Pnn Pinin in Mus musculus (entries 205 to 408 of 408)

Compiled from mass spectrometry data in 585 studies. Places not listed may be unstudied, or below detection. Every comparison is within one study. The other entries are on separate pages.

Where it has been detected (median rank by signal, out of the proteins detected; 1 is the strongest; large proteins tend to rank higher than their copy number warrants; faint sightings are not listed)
- Hepa 1-6 cells — rank 2300 of 6100 (2 studies, 2200 to 2300)
- muscle — rank 1700 of 3500 (2 studies, 1200 to 2300)
- liver — rank 2100 of 5300 (60 studies, middle half 1600 to 2700)
- colon — rank 2100 of 4800 (7 studies, 580 to 3300)
- C2C12 myotubes — rank 2200 of 5400 (2 studies)
- mini-oocytes — rank 2300 of 6000 (1 study)
- cardiomyocytes — rank 2300 of 5800 (2 studies, 1900 to 2800)
- cortical cultures (Mus musculus with Human alphaherpesvirus 1) — rank 2000 of 4100 (1 study)
- thoracic aorta — rank 2700 of 7900 (1 study)
- brain endothelial cells — rank 2000 of 4300 (5 studies, 690 to 2900)
- hippocampal neurons — rank 2700 of 7300 (2 studies, 2000 to 3300)
- visceral adipose tissue — rank 2900 of 8700 (1 study)
- kidney abscess (Mus musculus with Staphylococcus aureus) — rank 1400 of 2100 (1 study)
- KP-1 cells — rank 1900 of 3600 (1 study)
- podocytes — rank 2400 of 5500 (2 studies, 1400 to 3400)
- cultured microglia — rank 2700 of 7000 (1 study)
- bEnd.3 cells — rank 2400 of 5300 (2 studies, 1500 to 3200)
- kidney — rank 2500 of 5800 (16 studies, middle half 2000 to 3000)
- pancreas — rank 2900 of 7400 (2 studies, 2700 to 3000)
- embryonic cerebral cortex — rank 2600 of 6200 (2 studies, 1600 to 3600)
- brainstem — rank 2400 of 5000 (2 studies, 2100 to 2600)
- NCU10K cells — rank 2000 of 3600 (1 study)
- cortico-hippocampal neurons — rank 2100 of 4000 (1 study)
- N9 microglia — rank 2700 of 6300 (1 study)
- γδT17 cells — rank 2700 of 6100 (1 study)
- late 2-cell embryo — rank 2500 of 5200 (2 studies, 2000 to 3000)
- striatum — rank 2700 of 6100 (6 studies, 1600 to 3900)
- gonadal white adipocytes — rank 3000 of 7600 (1 study)
- kidney tubules — rank 2800 of 6600 (1 study)
- muscle-tendon junction — rank 2100 of 3400 (1 study)
- heart — rank 2400 of 4500 (14 studies, middle half 1800 to 2800)
- mixed forebrain culture — rank 2100 of 3300 (1 study)
- epididymal white adipose tissue — rank 2700 of 5500 (2 studies, 1800 to 3600)
- subcutaneous adipose tissue — rank 2900 of 6200 (2 studies, 2500 to 3300)
- paw skin — rank 3100 of 6900 (2 studies, 2800 to 3400)
- gonadal adipose tissue — rank 3000 of 6400 (1 study)
- small intestine — rank 2900 of 6000 (2 studies, 1400 to 4300)
- brown adipose tissue — rank 2700 of 5300 (6 studies, 1400 to 3900)
- prefrontal cortex — rank 2800 of 5600 (4 studies, 1200 to 3200)
- sublingual gland — rank 2300 of 3900 (1 study)
- hypothalamus — rank 3100 of 6700 (4 studies, 1900 to 4700)
- hippocampus — rank 2700 of 5000 (21 studies, middle half 2000 to 3000)
- soleus muscle — rank 2700 of 4800 (1 study)
- circle of Willis — rank 2400 of 4000 (1 study)
- granulosa cells — rank 2200 of 3200 (1 study)
- spinal cord — rank 2800 of 5300 (2 studies, 2300 to 3400)
- KPK cells — rank 2400 of 3700 (1 study)
- cortical astrocytes — rank 3200 of 6500 (1 study)
- dorsal root ganglion — rank 3600 of 7900 (3 studies, 1900 to 3700)
- submandibular gland — rank 2600 of 3900 (1 study)
- liver endothelial cells — rank 2800 of 4100 (1 study)
- MII oocytes — rank 3200 of 5200 (2 studies, 3100 to 3200)
- sciatic nerve — rank 3700 of 7100 (2 studies, 3400 to 4000)
- aorta — rank 3300 of 4800 (1 study)
- adipose tissue — rank 3900 of 6500 (1 study)
- subcutaneous white adipose tissue — rank 3800 of 6100 (3 studies, 3300 to 5000)

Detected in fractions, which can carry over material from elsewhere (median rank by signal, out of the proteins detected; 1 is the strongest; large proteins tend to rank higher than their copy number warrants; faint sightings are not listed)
- liver, pericentric heterochromatin — rank 43 of 2100 (1 study)
- liver, nucleus — rank 73 of 2800 (1 study)
- brain, nucleus — rank 95 of 3100 (1 study)
- embryonic fibroblasts, chromatin gradient fraction 2 — rank 93 of 1900 (1 study)
- forebrain excitatory neurons, nucleus — rank 99 of 2100 (1 study)
- brain, RNA-bound proteins (XRNAX) — rank 73 of 670 (1 study)
- pluripotent stem cells, chromatin — rank 230 of 5600 (1 study)
- brain, pericentric heterochromatin — rank 170 of 2800 (1 study)
- embryonic fibroblasts, chromatin gradient fraction 3 — rank 110 of 990 (1 study)
- iKras PDAC cells, RNA-bound proteins (OOPS interface) — rank 180 of 2200 (1 study)
- embryonic stem cells, chromatin — rank 230 of 3400 (6 studies, 140 to 330)
- embryonic stem cells, nucleus — rank 260 of 4200 (3 studies, 120 to 1100)
- early differentiated embryonic stem cells, chromatin — rank 270 of 4200 (1 study)
- epiblast stem cells, chromatin — rank 320 of 4000 (1 study)
- prostate dorsolateral lobe, extracellular matrix — rank 200 of 1200 (1 study)
- leptotene/zygotene spermatocytes, chromatin — rank 260 of 1700 (1 study)
- pachytene/diplotene/diakinesis spermatocytes, chromatin — rank 290 of 2000 (1 study)
- testis, 80S ribosomes — rank 250 of 1300 (1 study)
- embryonic stem cells, nuclear extract — rank 400 of 3200 (2 studies, 370 to 440)
- retina outer nuclear layer, outer nuclear layer — rank 410 of 3200 (1 study)
- C2C12 cells, nucleus — rank 610 of 5800 (1 study)
- embryonic stem cells, mitotic chromosomes — rank 490 of 3100 (1 study)
- bone marrow-derived dendritic cells, phagosomes — rank 450 of 2300 (1 study)
- mesothelial cells, membranes — rank 780 of 6000 (1 study)
- hepatic stellate cells, cytosol — rank 610 of 3100 (1 study)
- brain microvessels, microvascular fragments — rank 1200 of 9100 (1 study)
- liver, nuclear extract — rank 1100 of 6500 (1 study)
- spinal cord, insoluble fraction — rank 870 of 3800 (1 study)
- liver, post-nuclear supernatant — rank 880 of 3800 (1 study)
- hepatic stellate cells, membranes — rank 990 of 3900 (1 study)
- stem cells, chromatin — rank 1200 of 4600 (1 study)
- kidney, nuclear extract — rank 1500 of 7200 (1 study)
- cerebral cortex, synaptoneurosomes — rank 1700 of 8600 (1 study)
- bone marrow, membranes — rank 1800 of 8500 (1 study)
- small intestinal epithelial cells, membranes — rank 1600 of 6400 (1 study)
- gonadal white adipocytes, culture medium — rank 1800 of 6900 (1 study)
- bone marrow, cytoplasm — rank 2100 of 8000 (1 study)

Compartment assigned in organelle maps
- nucleus — liver, RAW264.7 cells
- nucleus, non-chromatin — E14TG2a cells

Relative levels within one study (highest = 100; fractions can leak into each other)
- glomerular endothelial cells 100, mesangial cells 77, podocytes 46
- blastocyst 100, morula 56, 8-cell embryo 51, late 2-cell embryo 38, down to MII oocytes 18
- microglia 100, BV-2 cells 34, cultured microglia 17
- cerebellum 100, hippocampus 58, cerebral cortex 42
- small intestine 100, large intestine 74, liver 73, kidney 66, down to subcutaneous white adipose tissue 37
- paw skin 100, dorsal root ganglion 98, dorsal spinal cord 75, sciatic nerve 49
- fractions of neural stem cells: nucleus 100, whole 17, cytosol 9

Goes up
- blastocyst vs full-grown oocyte — blastocysts from C57BL/6J female x PWK/PhJ male mice, cultured in vitro from 8-cell embryos vs full-grown oocytes of C57BL/6J female mice — quantified only in Blastocyst (n=2)
- CYLD-deficient vs wild-type, day 4 of reprogramming — mouse embryonic fibroblasts and early iPSC colonies during reprogramming with Yamanaka factors — 1.6x (n=3)
- wild-type Citrobacter rodentium infection vs uninfected — intestinal epithelial cells isolated from the colon of mice — 1.4x (n=2)
- SEKI melanoma xenograft cachexia vs tumour-free controls, males — liver of BALB/c nude mice — 1.3x (n=2)
- osmotic stress (sucrose 450 mosm/L, 24 h) vs control medium, both mock transfected — mouse embryonic fibroblast (MEF) cells — 2x (n=5)
- osmotic stress (sucrose 450 mosm/L, 24 h) vs control medium, both Bpgm knockdown — mouse embryonic fibroblast (MEF) cells — 2.2x (n=5)

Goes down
- 4 weeks vs 1 week of age — brain of C57BL/6J mice — 1.7x (n=9)
- Elp3 knockout vs control, both DMSO — mouse EPP2 pancreatic cancer cells with doxycycline-induced Cas9 — 1.6x (n=5)
- Ctu1 knockout vs control, both with 50 nM rapamycin — mouse EPP2 pancreatic cancer cells with doxycycline-induced Cas9 — 2.2x (n=5)
- Elp3 knockout vs control, both with 50 nM rapamycin — mouse EPP2 pancreatic cancer cells with doxycycline-induced Cas9 — 2x (n=5)
- 50 nM rapamycin (40 h) vs DMSO in Ctu1 knockout cells — mouse EPP2 pancreatic cancer cells with doxycycline-induced Cas9 — 2.3x (n=5)
- 50 nM rapamycin (40 h) vs DMSO in Elp3 knockout cells — mouse EPP2 pancreatic cancer cells with doxycycline-induced Cas9 — 1.8x (n=5)
- day 4 neutrophils vs day 0 progenitors, control cells — neutrophils differentiated from mouse Hoxb8 cells for 4 days vs mouse Hoxb8 cell-derived progenitors, before differentiation — 1.8x (n=3)
- high-fat diet-induced obesity vs chow-fed control — inguinal white adipose tissue of adult male C57BL/6J mice — 1.6x (n=5)
- differentiated enterocyte-like state (Wnt inhibition with IWP-2) vs crypt-like state (Wnt stimulation with CHIR99021) — mini-gut organoids grown from mouse Lgr5+ intestinal stem cells in Matrigel — 1.6x (n=3)
- differentiated (Wnt inhibition, IWP-2) vs crypt-like (Wnt stimulation, CHIR99021) — mini-gut organoids grown in Matrigel from mouse Lgr5+ intestinal stem cells — 1.6x (n=3)
- 4 weeks vs 1 week of age — kidney of C57BL/6J mice — 1.8x (n=10)
- postnatal day 1 vs embryonic day 15.5, wild type — whole lenses of postnatal day 1 C57BL/6J mice vs whole lenses of embryonic day 15.5 C57BL/6J mice — 1.5x (n=3)
- valinomycin vs vehicle — mouse NIH-3T3 fibroblasts — 1.6x (n=3)
- valinomycin with oleic acid vs valinomycin alone — mouse NIH-3T3 fibroblasts — 2.5x (n=3)
- postnatal day 5 vs day 2 — oocytes isolated from mouse ovaries — 1.7x (n=6)
- postnatal day 15 vs day 10 — oocytes isolated from mouse ovaries — 2.5x (n=6)
- beta-cell Vps41 knockout vs floxed control — pancreatic islets of female mice — 1.7x (n=3)

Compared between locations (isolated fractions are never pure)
- brain capillary fraction vs whole brain lysate — Mus musculus — 2.4x higher (n=4)
- isolated brain endothelial cells vs full brain tissue — Mus musculus — 3.8x higher (n=4)
- cerebellum vs frontal cortex — Mus musculus — 1.7x higher (n=8)
- GFP-positive interneurons vs GFP-negative cells, both from sham mice — Mus musculus — 1.9x higher (n=6)
- GFP-positive interneurons vs GFP-negative cells, both sham — Mus musculus — 1.9x higher (n=6)
- dentate gyrus granule cells vs CA pyramidal cells — Mus musculus — 2.5x higher (n=2)
- nuclear extract vs cytosolic fraction — fractions of E14 mouse embryonic stem cells — 12x higher (n=2)
- kidney vs liver, ZT4 — Mus musculus nuclear extract — 1.5x lower (n=3)
- liver vs brain — Mus musculus — 1.4x lower (n=2)
- lung vs liver, ZT7 — Mus musculus nuclear extract — 2.7x lower (n=3)
- nucleus vs whole cell input — mouse neural stem cells — 6.1x higher (n=4)
- nucleus vs cytosol — mouse neural stem cells — 11x higher (n=4)
- podocytes vs endothelial cells — Mus musculus — 2x lower (n=5)
- outer nuclear layer vs photoreceptor segments, in control mice — Mus musculus — 3.1x higher (n=6)
- TIS vs parental cell lysate — Mus musculus T-cell blasts — 22x lower (n=3)
- exosomes vs parental cell lysate — Mus musculus T-cell blasts — 11x lower (n=3)
- TIS vs parental cell lysate — Mus musculus T-cell blasts — 17x lower (n=3)

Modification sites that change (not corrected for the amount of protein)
- S100 phosphorylation (O35691): insulin (100 nM, 10 min) vs no insulin, in control cells — mouse 3T3-L1 adipocytes differentiated in culture — 2.2x lower (n=6)
- S100 phosphorylation (O35691): insulin (100 nM, 10 min) vs no insulin, in dexamethasone-treated cells — mouse 3T3-L1 adipocytes differentiated in culture — 2.1x lower (n=4)
- S100 phosphorylation (O35691): dexamethasone vs untreated, both insulin-stimulated — mouse 3T3-L1 adipocytes differentiated in culture — 1.6x higher (n=4)
- S100 phosphorylation (O35691): TNF vs untreated, both insulin-stimulated — mouse 3T3-L1 adipocytes differentiated in culture — 2x higher (n=4)
- S100 phosphorylation (O35691): antimycin A vs untreated, both insulin-stimulated — mouse 3T3-L1 adipocytes differentiated in culture — 2.2x higher (n=4)
- S100 phosphorylation (O35691): JAK2 V617F vs wild-type JAK2, both untreated — mouse Ba/F3 pro-B cells expressing JAK2 — 1.8x lower (n=4)
- S100 phosphorylation (O35691): EPO vs untreated, wild-type JAK2 — mouse Ba/F3 pro-B cells expressing JAK2 — 1.6x lower (n=4)
- S120 phosphorylation (O35691): HBSS starvation (1 h) vs fed DMEM, in ULK1-re-expressing cells — ULK1/ULK2 double knockout mouse embryonic fibroblasts — 2.2x lower (n=5)
- S380 phosphorylation (O35691): 72 h of epiblast-like cell induction vs untreated — mouse embryonic stem cells (E14TG2a) differentiated towards epiblast-like cells — 2.1x higher (n=4)
- S380 phosphorylation (O35691): etoposide (0.5 µM, 4 h) vs untreated — mouse embryonic stem cells grown in SILAC medium — 6.1x higher (n=2)
- S380 phosphorylation (O35691): 32 °C vs 37 °C, both in 350 mOsm/l medium — quiescent primary lung fibroblasts from mice, grown to confluence in culture — 1.5x lower (n=2)
- S450 phosphorylation (O35691): chronic insulin vs untreated, both insulin-stimulated — mouse 3T3-L1 adipocytes differentiated in culture — 2.5x lower (n=4)
- S450 phosphorylation (O35691): JAK2 V617F vs wild-type JAK2, both untreated — mouse Ba/F3 pro-B cells expressing JAK2 — 1.8x lower (n=4)
- S450 phosphorylation (O35691): EPO vs untreated, wild-type JAK2 — mouse Ba/F3 pro-B cells expressing JAK2 — 3x lower (n=4)
- S450 phosphorylation (O35691): ruxolitinib and EPO vs EPO alone, wild-type JAK2 — mouse Ba/F3 pro-B cells expressing JAK2 — 2.6x higher (n=4)
- S450 phosphorylation (O35691): quizartinib (24 h) vs untreated — mouse Ba/F3 cells expressing FLT3-ITD with the insertion in the juxtamembrane domain — 2.6x higher (n=4)
- S450 phosphorylation (O35691): 72 h of epiblast-like cell induction vs untreated — mouse embryonic stem cells (E14TG2a) differentiated towards epiblast-like cells — 3.9x higher (n=4)
- S450 phosphorylation (O35691): 32 °C vs 37 °C, both in 350 mOsm/l medium — quiescent primary lung fibroblasts from mice, grown to confluence in culture — 2.3x lower (n=2)
- S450 phosphorylation (O35691): 15 Gy irradiation vs no irradiation, PARPi-naive tumours — BRCA1-deficient KB1P mammary tumours of mice — quantified only in naive, IR (n=12)
- S451 phosphorylation (UID112052): 1 Gy X-rays vs unirradiated, 4 h after irradiation, in Xrcc5 (Ku80) knockout cells — Xrcc5 (Ku80) knockout mouse IB10 embryonic stem cells — 2.4x higher (n=4)
- S457 phosphorylation (O35691): EPO vs untreated, wild-type JAK2 — mouse Ba/F3 pro-B cells expressing JAK2 — quantified only in WT EPO (n=4)
- S66 phosphorylation (O35691): BCNU and auranofin (2 h) vs untreated, both without insulin — 3T3-L1 adipocytes differentiated in culture from fibroblasts — 3.1x higher (n=4)
- S66 phosphorylation (O35691): BCNU and auranofin (2 h) vs untreated, both stimulated with insulin — 3T3-L1 adipocytes differentiated in culture from fibroblasts — 2.9x higher (n=4)
- S66 phosphorylation (O35691): insulin (100 nM, 10 min) vs no insulin, in antimycin A-treated cells — mouse 3T3-L1 adipocytes differentiated in culture — 1.6x higher (n=4)
- S66 phosphorylation (O35691): chronic insulin vs untreated, both insulin-stimulated — mouse 3T3-L1 adipocytes differentiated in culture — 3x lower (n=4)
- S66 phosphorylation (O35691): dexamethasone vs untreated, both insulin-stimulated — mouse 3T3-L1 adipocytes differentiated in culture — 2.1x higher (n=4)
- S66 phosphorylation (O35691): antimycin A vs untreated, both insulin-stimulated — mouse 3T3-L1 adipocytes differentiated in culture — 2.3x higher (n=4); this study has 2 more such comparisons
- S66 phosphorylation (O35691): EPO vs untreated, wild-type JAK2 — mouse Ba/F3 pro-B cells expressing JAK2 — 2.1x higher (n=4)
- S66 phosphorylation (O35691): ruxolitinib and EPO vs EPO alone, wild-type JAK2 — mouse Ba/F3 pro-B cells expressing JAK2 — 3.1x lower (n=4)
- S66 phosphorylation (O35691): MEK inhibitor vs DMSO — mouse Ba/F3 pro-B cells expressing JAK2 V617F — 3x lower (n=4)
- S66 phosphorylation (O35691): etoposide (0.5 µM, 4 h) vs untreated — mouse embryonic stem cells grown in SILAC medium — 2.3x higher (n=2)
- S66 phosphorylation (O35691): 4OHT induction of cRAF-ErT2 (2 h) vs non-induced, both with DMSO — Erk1-knockout, Erk2-null mouse embryonic stem cells expressing analogue-sensitive Erk2 Q103A and inducible cRAF-ErT2 — 1.5x higher (n=3)
- S66 phosphorylation (O35691): high KCl (56 mM, 5 min) vs low KCl (5.6 mM, 5 min) — cultured hippocampal neurons from mouse embryos (DIV21) — 1.9x higher (n=4)
- S66 phosphorylation (O35691): 32 °C vs 37 °C, both in 350 mOsm/l medium — quiescent primary lung fibroblasts from mice, grown to confluence in culture — 1.5x lower (n=2)
- S66 phosphorylation (O35691): day 3 vs day 1 after plating, Erk1 R84S — mouse NIH3T3 cell clones stably expressing human Erk1 — 2.8x higher (n=3)
- S66 phosphorylation (O35691): BVD-523 vs no inhibitor, Erk1 R84S, day 3 — mouse NIH3T3 cell clones stably expressing human Erk1 — 2.8x lower (n=3)
- S666 phosphorylation (O35691): antimycin A vs untreated, both insulin-stimulated — mouse 3T3-L1 adipocytes differentiated in culture — 1.7x higher (n=4)
- S68 phosphorylation (O35691): high KCl (56 mM, 5 min) vs low KCl (5.6 mM, 5 min) — cultured hippocampal neurons from mouse embryos (DIV21) — 2.2x higher (n=4)
- S698 phosphorylation (O35691): insulin stimulation vs no insulin, both untreated — 3T3-L1 adipocytes differentiated in culture from fibroblasts — 5.2x higher (n=4)
- S698 phosphorylation (O35691): insulin (100 nM, 10 min) vs no insulin, in control cells — mouse 3T3-L1 adipocytes differentiated in culture — 4.7x higher (n=6)
- S698 phosphorylation (O35691): insulin (100 nM, 10 min) vs no insulin, in MPQ-treated cells — mouse 3T3-L1 adipocytes differentiated in culture — 5.7x higher (n=4)
- S698 phosphorylation (O35691): ruxolitinib and EPO vs EPO alone, wild-type JAK2 — mouse Ba/F3 pro-B cells expressing JAK2 — 6.3x lower (n=4)
- S698 phosphorylation (O35691): HBSS starvation (1 h) vs fed DMEM, in ULK1-re-expressing cells — ULK1/ULK2 double knockout mouse embryonic fibroblasts — 1.8x lower (n=5)
- S698 phosphorylation (O35691): 4OHT induction of cRAF-ErT2 (2 h) vs non-induced, both with DMSO — Erk1-knockout, Erk2-null mouse embryonic stem cells expressing analogue-sensitive Erk2 Q103A and inducible cRAF-ErT2 — 1.7x higher (n=3)
- S698 phosphorylation (O35691): pilocarpine-induced status epilepticus vs mock treatment, both 4 h after, diazepam given to both — hippocampus of adult male C57BL/6N mice — 2.2x higher (n=4)
- S698 phosphorylation (O35691): pilocarpine-induced status epilepticus vs mock treatment, both 24 h after, diazepam given to both — hippocampus of adult male C57BL/6N mice — 1.4x higher (n=4)
- S700 phosphorylation (O35691): insulin stimulation vs no insulin, both untreated — 3T3-L1 adipocytes differentiated in culture from fibroblasts — 5.1x higher (n=4)
- S700 phosphorylation (O35691): dexamethasone vs untreated, both unstimulated — mouse 3T3-L1 adipocytes differentiated in culture — 2.3x higher (n=4)
- S700 phosphorylation (O35691): HBSS starvation (1 h) vs fed DMEM, in ULK1-re-expressing cells — ULK1/ULK2 double knockout mouse embryonic fibroblasts — 2.5x lower (n=5)
- S700 phosphorylation (O35691): 6 h of epiblast-like cell induction vs untreated — mouse embryonic stem cells (E14TG2a) differentiated towards epiblast-like cells — 3x higher (n=4)
- S700 phosphorylation (O35691): pilocarpine-induced status epilepticus vs mock treatment, both 4 h after, diazepam given to both — hippocampus of adult male C57BL/6N mice — 1.6x higher (n=4)
- S702 phosphorylation (O35691): pilocarpine-induced status epilepticus vs mock treatment, both 4 h after, diazepam given to both — hippocampus of adult male C57BL/6N mice — 2.3x higher (n=4)
- S702 phosphorylation (O35691): pilocarpine-induced status epilepticus vs mock treatment, both 24 h after, diazepam given to both — hippocampus of adult male C57BL/6N mice — 1.4x higher (n=4)
- S703 phosphorylation (O35691): pilocarpine-induced status epilepticus vs mock treatment, both 4 h after, diazepam given to both — hippocampus of adult male C57BL/6N mice — 1.7x higher (n=4)
- S84 phosphorylation (O35691): JAK2 V617F vs wild-type JAK2, both untreated — mouse Ba/F3 pro-B cells expressing JAK2 — quantified only in WT untreated (n=4)
- S96 phosphorylation (O35691): insulin (100 nM, 10 min) vs no insulin, in control cells — mouse 3T3-L1 adipocytes differentiated in culture — 7.6x higher (n=6)
- S96 phosphorylation (O35691): insulin (100 nM, 10 min) vs no insulin, in dexamethasone-treated cells — mouse 3T3-L1 adipocytes differentiated in culture — 5.5x higher (n=4)
- S96 phosphorylation (O35691): insulin (100 nM, 10 min) vs no insulin, in TNF-treated cells — mouse 3T3-L1 adipocytes differentiated in culture — 5.9x higher (n=4)
- S96 phosphorylation (O35691): insulin (100 nM, 10 min) vs no insulin, in MPQ-treated cells — mouse 3T3-L1 adipocytes differentiated in culture — 7x higher (n=4); this study has 4 more such comparisons
- S96 phosphorylation (O35691): quizartinib (24 h) vs untreated — mouse Ba/F3 cells expressing FLT3-ITD with the insertion in the juxtamembrane domain — 3.9x lower (n=4)
- S96 phosphorylation (O35691): pilocarpine-induced status epilepticus vs mock treatment, both 4 h after, diazepam given to both — hippocampus of adult male C57BL/6N mice — 2.5x higher (n=4)
- S96 phosphorylation (O35691): 32 °C vs 37 °C, both in 350 mOsm/l medium — quiescent primary lung fibroblasts from mice, grown to confluence in culture — 2x lower (n=2)